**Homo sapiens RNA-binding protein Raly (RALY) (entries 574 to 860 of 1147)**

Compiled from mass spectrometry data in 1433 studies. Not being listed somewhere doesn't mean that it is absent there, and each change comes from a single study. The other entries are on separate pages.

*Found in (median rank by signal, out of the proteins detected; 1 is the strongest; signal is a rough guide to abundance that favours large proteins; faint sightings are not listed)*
• HBLAK cells; rank 660 of 2400 (1 study)
• pancreatic islets; rank 920 of 4700 (3 studies, 670 to 1000)
• skin; rank 770 of 3200 (12 studies, middle half 670 to 960)
• OCI-Ly1 cells; rank 1200 of 7900 (1 study)
• cartilage chondrocytes; rank 750 of 3100 (1 study)
• HFFF-TERT fibroblasts (Homo sapiens with human cytomegalovirus); rank 1000 of 5800 (1 study)
• Ishikawa cells; rank 990 of 5400 (2 studies, 550 to 1400)
• patient-derived tumoroids; rank 1100 of 6600 (1 study)
• endometrium; rank 860 of 4000 (1 study)
• IMR-32 cells; rank 770 of 3200 (1 study)
• pancreatic ductal adenocarcinoma xenograft (Homo sapiens with Mus musculus); rank 720 of 2800 (1 study)
• RPE1 cells; rank 760 of 3000 (5 studies, 420 to 1300)
• ovary; rank 830 of 3600 (2 studies, 660 to 1000)
• kidney tubules; rank 980 of 5000 (1 study)
• glioblastoma cells; rank 830 of 3600 (7 studies, 390 to 4900)
• keratinocytes; rank 890 of 4100 (6 studies, 580 to 1800)
• T47D cells; rank 910 of 4300 (8 studies, middle half 670 to 1100)
• Expi293F cells; rank 820 of 3400 (1 study)
• liver spheroids; rank 1100 of 5900 (1 study)
• CHP-212 cells; rank 610 of 1900 (1 study)
• nasal epithelium ALI culture (Homo sapiens with Severe acute respiratory syndrome coronavirus 2); rank 930 of 4300 (1 study)
• nasal epithelium ALI culture; rank 930 of 4300 (1 study)
• stratum corneum; rank 840 of 3500 (1 study)
• MRC-5 cells; rank 980 of 4700 (2 studies, 430 to 1500)
• DAOY cells; rank 1100 of 5900 (2 studies, 500 to 1700)
• trophectoderm stem cells; rank 780 of 3000 (1 study)
• aortic endothelial cells; rank 1100 of 6100 (2 studies, 750 to 1500)
• cardiac organoids; rank 1000 of 5200 (2 studies, 990 to 1100)
• ascending colon; rank 680 of 2300 (1 study)
• kidney tubulointerstitium; rank 1200 of 6800 (1 study)
• MDA-MB-436 cells; rank 580 of 1600 (1 study)
• iPSC-derived myoblasts; rank 1100 of 5700 (1 study)
• skin organoid epidermis; rank 1200 of 7100 (1 study)
• ileum; rank 870 of 3500 (1 study)
• intrahepatic cholangiocarcinoma cell lines; rank 760 of 2700 (1 study)
• HFFF2 cells (Homo sapiens with Human betaherpesvirus 5); rank 1200 of 6800 (1 study)
• subplate; rank 420 of 830 (1 study)
• epidermis; rank 730 of 2400 (2 studies, 260 to 1200)
• skeletal muscle organoids; rank 450 of 920 (1 study)
• NUGC cells; rank 710 of 2200 (1 study)
• myotubes; rank 900 of 3700 (2 studies, 840 to 960)
• myoblasts (Homo sapiens with Zika virus); rank 860 of 3300 (1 study)
• mature scar; rank 560 of 1400 (1 study)
• fibroblastic foci; rank 670 of 2000 (2 studies, 520 to 810)
• placenta barrier model; rank 1300 of 7000 (1 study)
• circulating osteoprogenitor cells; rank 800 of 2900 (1 study)
• iPS cells; rank 870 of 3400 (5 studies, 550 to 910)
• HGEK-16 gingival keratinocytes; rank 840 of 3100 (1 study)
• ACHN cells; rank 880 of 3400 (1 study)
• Huh7 xenograft tumor (Homo sapiens with Mus musculus); rank 1000 of 4400 (1 study)
• cardiac fibroblasts; rank 870 of 3200 (2 studies, 850 to 880)
• pleura; rank 1100 of 5500 (1 study)
• mammary epithelial and breast cancer cell lines; rank 1000 of 4300 (1 study)
• lymphoma cell lines; rank 1500 of 9100 (1 study)
• KGN cells; rank 990 of 4100 (3 studies, 600 to 1400)
• myoblasts; rank 900 of 3400 (1 study)
• H226 cells; rank 880 of 3100 (1 study)
• NCI-H1568 cells; rank 1300 of 7200 (1 study)
• thyroid; rank 680 of 1900 (2 studies, 650 to 720)
• Caki-1 cells; rank 740 of 2200 (3 studies, 680 to 750)
• colorectal cancer organoids; rank 1100 of 4600 (4 studies, 310 to 1900)
• ReN-derived astrocytes; rank 760 of 2300 (1 study)
• trigeminal ganglion; rank 750 of 2300 (1 study)
• ileal surface epithelium; rank 510 of 1100 (1 study)
• NCM460 cells; rank 580 of 1300 (1 study)
• olfactory mucosa; rank 920 of 3300 (1 study)
• bile duct; rank 840 of 2800 (2 studies, 460 to 1200)
• bronchial epithelial cells (Homo sapiens with Severe acute respiratory syndrome coronavirus 2); rank 1200 of 5400 (1 study)
• lymph node; rank 720 of 2000 (1 study)
• BeWo b30 cells; rank 1000 of 4000 (1 study)
• MDA-MB-231-LM2 cells; rank 1200 of 5600 (1 study)
• high-grade glioma; rank 950 of 3500 (2 studies, 440 to 1500)
• NT2-D1 cells; rank 1100 of 4800 (1 study)
• UMRC-2 cells; rank 800 of 2400 (1 study)
• glomerulus; rank 700 of 1800 (5 studies, 540 to 820)
• adrenal gland; rank 1300 of 6300 (3 studies, 1100 to 1800)
• bone marrow mesenchymal stromal cells; rank 1100 of 4800 (2 studies, 600 to 1700)
• HGEK-16 gingival keratinocytes (Homo sapiens with Aggregatibacter actinomycetemcomitans); rank 950 of 3300 (1 study)
• sonicate fluid; rank 870 of 2700 (1 study)
• meninges; rank 930 of 3100 (1 study)
• retinal pigment epithelium; rank 1400 of 7100 (1 study)
• 786-O cells; rank 730 of 1900 (2 studies, 590 to 860)
• A549 cells (Homo sapiens with Simian adenovirus Y25 with Severe acute respiratory syndrome coronavirus 2); rank 1300 of 6400 (1 study)
• iPSC-derived cortical neurons; rank 1200 of 5500 (2 studies, 310 to 2200)
• thoracic aorta; rank 1400 of 6800 (1 study)
• outer foreskin; rank 410 of 600 (1 study)
• Panc 10.05 cells; rank 1200 of 5500 (1 study)
• endometrial organoids; rank 550 of 1100 (1 study)
• colon mucosa; rank 1100 of 4200 (3 studies, 580 to 1500)
• HGEK-16 gingival keratinocytes (Homo sapiens with Aggregatibacter aphrophilus with Aggregatibacter actinomycetemcomitans); rank 980 of 3300 (1 study)
• pluripotent stem cells; rank 1300 of 5600 (1 study)
• esophageal epithelium; rank 860 of 2500 (1 study)
• A375R cells; rank 1300 of 5600 (1 study)
• breast lobules; rank 520 of 900 (1 study)
• subcutaneous adipose tissue; rank 1100 of 3900 (2 studies, 850 to 1300)
• MRC-5 cells (Homo sapiens with Simian adenovirus Y25 with Severe acute respiratory syndrome coronavirus 2); rank 1300 of 5900 (1 study)
• foreskin fibroblasts; rank 950 of 3000 (3 studies, 690 to 1100)
• bronchial epithelial cells (Homo sapiens with Severe acute respiratory syndrome-related coronavirus); rank 1300 of 5400 (1 study)
• HLE-B3 cells; rank 1200 of 4600 (1 study)
• placenta; rank 700 of 1600 (3 studies, 700 to 950)
• brain; rank 1300 of 5100 (3 studies, 500 to 1700)
• lymphoblastoid cells; rank 1100 of 3600 (2 studies, 980 to 1100)
• HFF-1 cells (Homo sapiens with Monkeypox virus); rank 970 of 3000 (1 study)
• chorionic villi; rank 600 of 1100 (2 studies, 430 to 760)
• glioblastoma tumor; rank 1000 of 3100 (1 study)
• LNCaP cells; rank 1300 of 5000 (8 studies, middle half 710 to 1400)
• RC-K8 cells; rank 1600 of 7800 (1 study)
• dermal fibroblasts; rank 1400 of 5700 (8 studies, middle half 1000 to 1700)
• HGEK-16 gingival keratinocytes (Homo sapiens with Aggregatibacter aphrophilus); rank 1000 of 3300 (1 study)
• nasal secretions; rank 670 of 1400 (1 study)
• small intestine epithelium; rank 540 of 890 (1 study)
• adrenal medulla; rank 890 of 2400 (1 study)
• cholangiocytes; rank 1600 of 7500 (1 study)
• dental pulp stem cells; rank 1200 of 4400 (1 study)
• SaOS-2 cells; rank 1300 of 5400 (2 studies, 1000 to 1600)
• BxPC-3 cells; rank 1100 of 3300 (3 studies, 530 to 1100)
• VM-Cub-1 cells; rank 900 of 2400 (1 study)
• cultured breast cell line; rank 1500 of 6900 (1 study)
• dermal lymphatic endothelial cells; rank 1300 of 4600 (1 study)
• spinal cord; rank 540 of 820 (1 study)
• OV81.2 cells; rank 1600 of 7200 (1 study)
• UM-UC-3 cells; rank 1200 of 4100 (2 studies, 840 to 1600)
• Huh7 cells (Homo sapiens with Poliovirus); rank 800 of 1800 (1 study)
• LM2 cells; rank 1600 of 7400 (1 study)
• prefrontal cortex; rank 1800 of 8500 (1 study)
• sputum; rank 800 of 1800 (2 studies, 450 to 1200)
• SiHa cells; rank 720 of 1400 (1 study)
• kidney; rank 1100 of 3200 (7 studies, 490 to 1300)
• gastric tumor tissue immune cells; rank 770 of 1600 (1 study)
• colon cancer cells; rank 1500 of 6100 (1 study)
• thrombus; rank 920 of 2300 (1 study)
• intervertebral disc (Homo sapiens with Mycobacterium tuberculosis); rank 720 of 1400 (1 study)
• MCF10A cells; rank 1100 of 3400 (11 studies, middle half 890 to 1300)
• menstrual blood-derived mesenchymal stem cells; rank 700 of 1300 (1 study)
• acute myeloid leukemia cells; rank 1300 of 4300 (1 study)
• LM3 cells; rank 1400 of 5300 (1 study)
• Huh7 cells (Homo sapiens with Dengue virus); rank 850 of 1800 (1 study)
• duodenum; rank 760 of 1500 (1 study)
• cerebellum; rank 1200 of 3700 (4 studies, 860 to 1900)
• drain fluid; rank 760 of 1500 (1 study)
• HFFF-TERT fibroblasts (Homo sapiens with Human betaherpesvirus 5); rank 1700 of 7000 (2 studies, 1600 to 1800)
• hepatic progenitor cells; rank 1200 of 3400 (1 study)
• maternal-fetal contact region; rank 700 of 1200 (1 study)
• hepatocytes; rank 1300 of 4100 (7 studies, 1300 to 1600)
• intestine; rank 980 of 2400 (2 studies, 910 to 1000)
• NCI-H929 cells; rank 1900 of 8500 (1 study)
• embryo; rank 700 of 1200 (1 study)
• alveolar type 2 epithelial cells; rank 1000 of 2600 (1 study)
• gastric tumor tissue; rank 790 of 1500 (1 study)
• BT-474 cells; rank 1600 of 5800 (4 studies, 620 to 2100)
• coronary artery; rank 610 of 880 (1 study)
• upper respiratory tract swabs (Homo sapiens with Severe acute respiratory syndrome coronavirus 2); rank 710 of 1200 (1 study)
• right atrium; rank 1500 of 5200 (2 studies)
• PC-3 and PC-3M cells; rank 1100 of 2600 (1 study)
• anterior lens capsule; rank 1500 of 5500 (1 study)
• granulosa cells; rank 1300 of 4000 (4 studies, 580 to 2700)
• frontal cortex; rank 1500 of 5300 (2 studies, 1300 to 1700)
• liver; rank 1400 of 4800 (18 studies, middle half 1100 to 1800)
• colon submucosa/wall; rank 1200 of 3000 (1 study)
• renal proximal tubular epithelial cells (Homo sapiens with BK polyomavirus); rank 1800 of 7500 (1 study)
• renal proximal tubular epithelial cells; rank 1800 of 7500 (1 study)
• blood serum; rank 770 of 1300 (1 study)
• triple-negative breast cancer cells; rank 1000 of 2300 (1 study)
• bronchoalveolar lavage fluid; rank 1500 of 4600 (1 study)
• H1944 cells; rank 1100 of 2700 (1 study)
• lung microvascular endothelial cells; rank 1500 of 4600 (1 study)
• left ventricle; rank 1600 of 5000 (5 studies, 1100 to 2400)
• THP-1 cells (Homo sapiens with Mycobacterium marinum); rank 1200 of 3100 (1 study)
• CD8+ T cell clones; rank 1200 of 2800 (1 study)
• coronary artery smooth muscle cells; rank 1400 of 3800 (1 study)
• urothelial cells; rank 1900 of 7500 (1 study)
• internal thoracic artery endothelial cells; rank 1200 of 3000 (1 study)
• occipital cortex; rank 1400 of 3800 (1 study)
• temporal cortex; rank 1600 of 4800 (2 studies, 1200 to 1900)
• gingiva; rank 860 of 1400 (1 study)
• alveoli; rank 850 of 1400 (1 study)
• paraganglioma; rank 1300 of 3500 (1 study)
• synovial fibroblasts; rank 1500 of 4100 (2 studies, 1000 to 1900)
• HCT-15 cells; rank 1800 of 5900 (2 studies, 840 to 2700)
• Tig120 fibroblasts; rank 1400 of 3500 (1 study)
• intervertebral disc; rank 860 of 1400 (1 study)
• heart; rank 1500 of 4200 (3 studies, 790 to 2800)
• urothelial cells (Homo sapiens with BK polyomavirus); rank 2000 of 7500 (1 study)
• cerebral cortex; rank 1600 of 4600 (6 studies, 200 to 2600)
• trophoblast stem cells; rank 1700 of 5200 (2 studies, 1100 to 2300)
• dermal interstitial fluid; rank 840 of 1300 (1 study)
• HCA2 fibroblasts; rank 1000 of 2000 (1 study)
• Huh7 cells (Homo sapiens with Zika virus); rank 1000 of 1800 (1 study)
• left atrium; rank 1700 of 5300 (1 study)
• JJN-3 cells; rank 2200 of 8400 (1 study)
• primary hepatocytes; rank 1800 of 5400 (2 studies, 1700 to 1800)
• DU145 cells; rank 1900 of 6200 (2 studies, 1300 to 2500)
• gingival crevicular fluid (Homo sapiens with microbial community); rank 1200 of 2500 (1 study)
• Huh-7 Lunet cells; rank 1300 of 2700 (1 study)
• UPMD2 cells; rank 1400 of 3200 (1 study)
• anus; rank 1300 of 2600 (1 study)
• tumor interstitial fluid; rank 1200 of 2200 (1 study)
• myocardium; rank 1900 of 6000 (1 study)
• meningioma; rank 1200 of 2100 (1 study)
• hepatocyte spheroids; rank 1400 of 3200 (3 studies, 1400 to 2000)
• bladder cancer cell lines; rank 1800 of 4900 (1 study)
• mitral valve; rank 1400 of 3000 (1 study)
• iris; rank 1300 of 2800 (1 study)
• infrarenal aorta; rank 1200 of 2300 (1 study)
• white matter; rank 1800 of 4700 (2 studies, 1400 to 2100)
• kidney cortex; rank 1400 of 3100 (3 studies, 300 to 1500)
• skeletal muscle myotubes; rank 1500 of 3400 (2 studies, 1500 to 1600)
• muscle-tendon tissue; rank 1400 of 3000 (1 study)
• pancreatic tumor stroma; rank 1100 of 1900 (1 study)
• epidermis of skin equivalent; rank 1600 of 3700 (1 study)
• QH cells; rank 1600 of 3500 (1 study)
• motor cortex; rank 1500 of 3000 (1 study)
• stem cell-derived cardiomyocyte aggregates; rank 1700 of 4000 (1 study)
• gastric tumor stroma; rank 1100 of 1500 (1 study)
• medulla oblongata; rank 1500 of 2900 (1 study)
• SGBS preadipocytes; rank 1400 of 2600 (1 study)
• epithelial cells; rank 1500 of 2900 (1 study)
• hippocampal graft (Homo sapiens with Mus musculus); rank 2500 of 7600 (1 study)
• brown adipocytes; rank 1600 of 3100 (1 study)
• femoral artery; rank 1700 of 3600 (1 study)
• heart left ventricle; rank 2100 of 5500 (3 studies, 1300 to 2400)
• skeletal muscle; rank 1500 of 2800 (8 studies, middle half 1300 to 1900)
• olfactory bulb; rank 1700 of 3300 (1 study)
• bone marrow stromal stem cells; rank 1700 of 3700 (1 study)
• appendix; rank 1300 of 2000 (1 study)
• middle temporal gyrus; rank 1600 of 3200 (1 study)
• sensorimotor cortex; rank 1600 of 3200 (1 study)
• dentate gyrus; rank 2000 of 4900 (1 study)
• myospheres; rank 1500 of 2500 (1 study)
• tear fluid; rank 1700 of 3200 (2 studies, 1400 to 2000)
• induced hepatocytes; rank 2300 of 5900 (1 study)
• hepatocyte-like cells; rank 1700 of 3300 (1 study)
• Patu-T cells; rank 1600 of 2800 (1 study)
• brainstem; rank 1900 of 4000 (1 study)
• LX-2 cells; rank 2600 of 7300 (2 studies, 2400 to 2800)
• soleus muscle; rank 1800 of 3600 (1 study)
• right atrial appendage; rank 1900 of 3900 (1 study)
• left ventricle myocardium; rank 1600 of 2800 (1 study)
• H4 neuroglioma cells; rank 1800 of 3500 (1 study)
• meibomian gland carcinoma cells; rank 1900 of 3800 (1 study)
• HMEC-1 cells; rank 1900 of 3300 (1 study)
• naive pluripotent stem cells; rank 2200 of 4300 (1 study)
• BT12 cells; rank 1600 of 2400 (1 study)
• entorhinal cortex; rank 2300 of 4800 (1 study)
• MKN45 cells; rank 1600 of 2400 (1 study)
• HCC1937 cells; rank 2100 of 4100 (1 study)
• UPMM3 cells; rank 1900 of 3200 (1 study)
• GAMG cells; rank 2900 of 7000 (2 studies, 1000 to 4800)
• adipocytes; rank 2200 of 3700 (2 studies, 1900 to 2500)
• substantia nigra; rank 2600 of 5000 (2 studies, 2200 to 3000)
• HEK293A cells; rank 2500 of 4400 (1 study)
• temporal artery; rank 2400 of 4200 (1 study)
• aortic valve; rank 2400 of 3800 (1 study)
• hippocampus; rank 2600 of 4200 (3 studies, 1600 to 3300)
• HEK293T cells (Homo sapiens with Severe acute respiratory syndrome coronavirus 2); rank 2900 of 5200 (1 study)
• cultured adipocytes; rank 3200 of 6000 (1 study)
• sperm; rank 3400 of 6300 (2 studies, 1600 to 5200)
• 2-cell embryo; rank 3400 of 6100 (1 study)
• CA1 region of hippocampus; rank 3300 of 5300 (1 study)
• differentiated neural progenitor cells; rank 3800 of 5900 (1 study)

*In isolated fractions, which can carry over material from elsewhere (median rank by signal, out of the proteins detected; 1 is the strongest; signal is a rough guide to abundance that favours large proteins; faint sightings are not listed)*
• U2OS cells, chromatin; rank 25 of 3600 (2 studies, 24 to 26)
• KU812 cells, RNA-binding proteome; rank 36 of 1400 (1 study)
• foreskin fibroblasts, nucleus; rank 66 of 4500 (1 study)
• U2OS cells, nucleus; rank 67 of 2300 (2 studies, 59 to 75)
• HEK293F cells, nucleus; rank 100 of 5100 (1 study)
• MDA-MB-231 cells, nucleus; rank 100 of 4600 (1 study)
• KBM-7 cells, chromatin; rank 93 of 3200 (1 study)
• coronary artery endothelial cells, nucleus; rank 59 of 1200 (1 study)
• rhabdomyosarcoma cells, membranes; rank 120 of 4500 (1 study)
• dermal fibroblasts, extracellular matrix; rank 72 of 1400 (1 study)
• HEK293 cells, chromatin; rank 130 of 4500 (1 study)
• NCI-H358 cells in decellularized lung scaffold, extracellular matrix extract (Homo sapiens with Rattus norvegicus); rank 120 of 3000 (1 study)
• RPE1 cells, chromatin; rank 160 of 4600 (1 study)
• HEK293 cells, Sarkosyl-soluble fraction; rank 140 of 3300 (1 study)
• breast cancer bone metastatic cells, Dact1 condensates; rank 85 of 1100 (1 study)
• engineered vascular tissue, ECM-enriched extract (guanidine); rank 230 of 7800 (1 study)
• endometrial tumor, extracellular vesicles; rank 83 of 900 (1 study)
• H1299 cells, nuclear inclusions; rank 160 of 3300 (1 study)
• kidney organoids, extracellular matrix; rank 160 of 3500 (1 study)
• NCI-H358 tumoroids, extracellular matrix extract; rank 140 of 2500 (1 study)
• SU-DHL-5 cells, chromatin; rank 180 of 3400 (1 study)
• U2OS cells, microtubule-enriched residue; rank 170 of 2800 (1 study)
• fetal cortex cerebroids, soluble ECM fraction; rank 180 of 2800 (1 study)
• HEK293 cells, nucleoplasm; rank 200 of 3400 (1 study)
• KE-37 cells, centrosomes; rank 200 of 3000 (1 study)
• BLaER1 cells, chromatin; rank 250 of 4800 (1 study)
• MDS-L cells, nucleus; rank 180 of 2400 (1 study)